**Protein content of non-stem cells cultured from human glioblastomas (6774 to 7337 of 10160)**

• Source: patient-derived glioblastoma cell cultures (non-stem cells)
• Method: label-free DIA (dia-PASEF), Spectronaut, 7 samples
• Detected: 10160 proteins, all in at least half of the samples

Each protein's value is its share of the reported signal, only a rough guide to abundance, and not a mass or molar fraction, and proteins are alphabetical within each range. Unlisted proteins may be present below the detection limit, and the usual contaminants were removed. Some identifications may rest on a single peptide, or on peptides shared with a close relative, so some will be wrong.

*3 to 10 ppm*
• ABCD4
• ABHD2
• ABL2
• ADARB1
• ADGRG1
• AEBP2
• AGAP1
• AGPAT4
• AIF1L
• AIG1
• AJM1
• AK6
• AKAP17A
• AKIRIN2
• ALDOB
• ALG6
• ALPK1
• AMOTL1
• ANAPC16
• ANKRD10
• ANKRD34A
• ANKS1B
• AP5M1
• APOBEC3G
• AQR
• ARHGAP23
• ARHGAP39
• ARHGAP42
• ARHGEF10L
• ARID4B
• ARL4D
• ARL6IP6
• ARMH3
• ARNT
• ARSD
• ARSF
• ATF6
• ATP10D
• ATP2B2
• ATP8B1
• ATP8B2
• ATRIP
• ATXN1L
• ATXN7L3B
• AZGP1
• B3GALT6
• B4GALT4
• BACE1
• BARD1
• BAZ1A
• BBS5
• BBS7
• BCL3
• BLTP3B
• BLZF1
• BMERB1
• BNIP3
• BOLA1
• BRD2
• BTN3A2
• BUB1
• C1orf174
• C1R
• C1S
• C4orf33
• CA3
• CA5B
• CACHD1
• CACTIN
• CACUL1
• CADPS2
• CAMK1D
• CARD19
• CARD6
• CASP9
• CBX6
• CBX8
• CCDC126
• CCSER2
• CD302
• CD70
• CDC40
• CDK12
• CEP89
• CETN3
• CHCHD6
• CHCHD7
• CHD1
• CHD2
• CHM
• CHN1
• CHPF2
• CHRAC1
• CHSY1
• CHSY3
• CISD3
• CKS1B
• CLASRP
• CLK3
• CLSTN2
• CLUAP1
• CLYBL
• CNNM3
• COA4
• COQ5
• CPLANE1
• CPNE8
• CSF1
• CTDSP1
• CTDSP2
• CTDSPL
• CXXC5
• CYB5R4
• DAAM1
• DAGLB
• DAXX
• DBNDD1
• DCAF16
• DCUN1D3
• DCX
• DDX52
• DDX55
• DENND5B
• DGKD
• DGKH
• DGKZ
• DGLUCY
• DLG4
• DMAC2
• DMWD
• DNAH11
• DNAJB12
• DOCK2
• DOCK3
• DPP8
• DTD2
• DTX3
• DUS3L
• DYNC1I1
• DYNC2I2
• DYNC2LI1
• DYRK1A
• DYRK1B
• E2F4
• EDNRA
• EHMT1
• EIF2AK3
• EME1
• ENPP4
• EOLA1/EOLA2
• EPB41
• EPHX2
• ERBB2
• ERRFI1
• EVL
• EXTL3
• F13A1
• FAHD2B
• FAM111B
• FAM210B
• FAM76A
• FAM89A
• FAM89B
• FARS2
• FAT3
• FBLN2
• FBXO44
• FBXW2
• FERRY3
• FGFR1OP2
• FGFR2
• FMNL1
• FNBP1L
• FOXO3
• FOXRED1
• FOXS1
• FPGS
• GAB1
• GEM
• GGNBP2
• GINS1
• GLCE
• GLT8D2
• GMIP
• GOLGA7B
• GPBP1
• GPC6
• GSTA3
• GSTCD
• GTF2H3
• GTF2H5
• GTPBP10
• GUSB
• GXYLT1
• H2AZ1/H2AZ2
• HAL
• HAUS4
• HBEGF
• HBP1
• HDAC10
• HDHD3
• HIVEP2
• HLA-H
• HMBOX1
• HMMR
• IFT122
• IGF2BP1
• IL4I1
• IL4R
• IMP3
• INO80E
• INTS14
• INTS6
• IQCB1
• IQSEC2
• ISG20L2
• ITGB3
• ITGBL1
• ITPRIP
• JOSD2
• JUNB
• KCNQ5
• KCTD15
• KDM5A
• KHDC4
• KIAA0232
• KIAA0930
• KIF11
• KIF14
• KIF21A
• KIF2C
• KIFC3
• KLHL5
• KNL1
• L3MBTL3
• LAMA3
• LATS1
• LCMT2
• LIN37
• LIX1L
• LLPH
• LMBRD2
• LPAR1
• LPCAT4
• LRATD2
• LRCH2
• LRRC8D
• LRWD1
• LTBP3
• MACROD2
• MAFG
• MALSU1
• MAN1A1
• MANBAL
• MAP2K5
• MAP3K11
• MAP3K2
• MAP3K7CL
• MAPK4
• MAPKAPK5
• MARCHF6
• MBTPS2
• MCL1
• MCUR1
• MDGA1
• MEGF8
• METTL2A
• MFHAS1
• MFSD10
• MICA
• MID1IP1
• MINDY1
• MITD1
• MITF
• MKI67
• MKNK1
• MLH1
• MON1A
• MPC1
• MPHOSPH10
• MPP2
• MR1
• MRPL35
• MRPL42
• MRS2
• MRTFA
• MSH3
• MTERF3
• MTIF3
• MTRF1L
• MTSS1
• MYO9A
• MYZAP
• NAB1
• NACC2
• NADK
• NAV3
• NCAPH2
• NCF2
• NDFIP2
• NDRG2
• NDUFA1
• NECTIN3
• NEDD9
• NEFL
• NEK1
• NEURL4
• NFAT5
• NFIA
• NHEJ1
• NHS
• NIPA1
• NLGN2
• NLGN4X
• NMNAT3
• NOL11
• NOPCHAP1
• NPRL2
• NRXN3
• NSMCE3
• NSUN4
• NSUN5
• NTM
• NTRK2
• NUAK1
• NUDT14
• NUP210
• NXT1
• OARD1
• OASL
• OGN
• OLFML1
• OPHN1
• OSMR
• PAK1IP1
• PAN2
• PCDHGA4
• PCDHGB7
• PCF11
• PDCD2L
• PDPN
• PECAM1
• PER3
• PET100
• PEX26
• PFKFB4
• PGLYRP2
• PGS1
• PHETA2
• PHF23
• PHLPP2
• PHTF2
• PHYHIP
• PIGM
• PIGX
• PJA1
• PKD1
• PLAAT3
• PLCB4
• PLCE1
• PLEKHG3
• PLS1
• PMP2
• PMS2
• PNPLA4
• POLA1
• POLA2
• POLD4
• POLE3
• POLG
• POLI
• POLR2K
• POLR3A
• POLR3B
• POLRMT
• POU3F3
• PPHLN1
• PPP1R3D
• PREX1
• PREX2
• PRIM2
• PRMT2
• PSMG4
• PSTPIP2
• PTN
• PTP4A2
• PTPRB
• PTPRN
• PTS
• PWP2
• RAB11FIP2
• RAB11FIP3
• RAB20
• RACGAP1
• RAD9A
• RAP1GAP
• RASA2
• RASA4
• RC3H1
• RCOR3
• RDH10
• RECK
• RELB
• RFFL
• RGL3
• RGS12
• RGS19
• RHOJ
• RIN3
• RINT1
• RIOX1
• RIOX2
• RNF11
• RNF146
• RNF185
• RORA
• RPS19BP1
• RPS6KC1
• RRAGC
• RRP15
• RRP7A
• RUNDC1
• RUNX1
• S100B
• SALL3
• SAP30
• SDCCAG8
• SETD1A
• SETMAR
• SETX
• SGIP1
• SH2B1
• SH3BP2
• SH3PXD2A
• SH3RF3
• SHCBP1
• SIRT1
• SLAIN1
• SLC25A16
• SLC25A29
• SLC25A36
• SLC25A51
• SLC26A6
• SLC29A3
• SLC2A12
• SLC30A6
• SLC35C2
• SLC35E2B
• SLC36A4
• SLC37A4
• SLC38A5
• SLC7A6
• SMARCAL1
• SMG7
• SMYD4
• SNTG1
• SOX9
• SPRED1
• SRCAP
• SRPX
• SSBP4
• SSPN
• STIM2
• STPG2
• STRA6
• STRADB
• STRIP2
• STX2
• SUPT3H
• SYNDIG1
• SYT15
• TAB2
• TADA1
• TADA2B
• TADA3
• TAF4
• TANGO2
• TASOR
• TATDN3
• TBC1D12
• TBL3
• TCEAL4
• TCEAL9
• TDP2
• TEX30
• TFPI2
• TGFB3
• THBS2
• THEMIS2
• THNSL1
• THOC5
• TKTL2
• TLCD3A
• TMA16
• TMEM131
• TMEM132D
• TMEM161A
• TMEM161B
• TMEM17
• TMEM186
• TMEM259
• TMEM35B
• TMLHE
• TNIP1
• TNXB
• TOM1L1
• TOPBP1
• TOR2A
• TOX3
• TOX4
• TPPP3
• TRAF7
• TRAPPC10
• TRAPPC6A
• TREX1
• TRIM13
• TRIM27
• TRIM36
• TRIQK
• TRMT2B
• TRPV1
• TSKU
• TSPAN13
• TSPAN4
• TSSK4
• TTC8
• TTK
• TUBE1
• TUBGCP6
• TYW1
• UBE2T
• UCK1
• UNC119
• UQCC4
• USP9Y
• UTP15
• UTP23
• VEZF1
• VGLL3
• VMP1
• WASH6P
• WDHD1
• WDR36
• WDR59
• WEE1
• WNT5B
• WRAP73
• WWOX
• XPC
• ZC3H12B
• ZFC3H1
• ZFTRAF1
• ZFYVE9
• ZHX2
• ZIC1
• ZMAT2
• ZMYM3
• ZMYM4
• ZNF184
• ZNF24
• ZNF593
• ZNF687
• ZNF780A
• ZWILCH